**Danio rerio ATPase family AAA domain-containing 2B (atad2b) [E7FE14]**

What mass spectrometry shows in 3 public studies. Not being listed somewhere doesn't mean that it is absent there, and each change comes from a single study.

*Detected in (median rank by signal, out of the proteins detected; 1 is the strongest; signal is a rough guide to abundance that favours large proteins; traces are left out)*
  embryo; rank 3200 of 7700 (1 study)
  larval trunk; rank 3500 of 5700 (1 study)
  PAC2 cells; rank 4300 of 6400 (1 study)